== Human HEK293 ALDH7A1-knockout cells: 10 mM N-methyl-arginine versus vehicle ==

HEK293 cells in which ALDH7A1 was disrupted by CRISPR were treated for 20-24 hours with 10 mM N-methyl-arginine or with PBS vehicle, in medium with dialyzed serum. ALDH7A1 (antiquitin) acts in lysine breakdown, oxidizing alpha-aminoadipic semialdehyde to 2-aminoadipate. N-methyl-arginine competes with lysine and arginine for cationic amino acid transporters.

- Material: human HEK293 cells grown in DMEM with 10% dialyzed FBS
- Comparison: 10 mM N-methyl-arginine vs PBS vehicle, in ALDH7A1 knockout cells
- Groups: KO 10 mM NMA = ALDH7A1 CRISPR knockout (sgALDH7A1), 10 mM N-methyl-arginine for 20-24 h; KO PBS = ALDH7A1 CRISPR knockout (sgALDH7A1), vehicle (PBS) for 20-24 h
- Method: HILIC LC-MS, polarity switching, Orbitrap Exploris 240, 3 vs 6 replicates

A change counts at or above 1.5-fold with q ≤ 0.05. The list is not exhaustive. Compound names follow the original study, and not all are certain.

Of 177 compounds tested, 2 were higher and 9 lower in “KO 10 mM NMA” than in “KO PBS”.

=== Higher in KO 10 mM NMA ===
- 4-Guanidinobutanoic acid [3.9-fold, q=0.03]
- Dimethylarginine [1.9-fold, q=0.02]

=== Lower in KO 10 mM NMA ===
- Pipecolic acid [4.7-fold, q=0.001]
- Guanidinoacetic acid [4.6-fold, q=0.0004]
- Lysine [4.5-fold, q=2e-07]
- Saccharopine [3.6-fold, q=0.0009]
- Arginine [3.5-fold, q=9e-06]
- Imidazoleacetic acid [2.1-fold, q=0.03]
- GABA [2-fold, q=0.001]
- N-Acetylputrescine [1.8-fold, q=0.03]
- Phosphocreatine [1.6-fold, q=0.04]

Pipecolate, lysine and saccharopine fall together, tracking less lysine flowing into a pathway that is blocked downstream. Arginine and guanidinoacetate also drop, and phosphocreatine falls slightly. 4-Guanidinobutanoate rises almost 4-fold, along with dimethylarginine.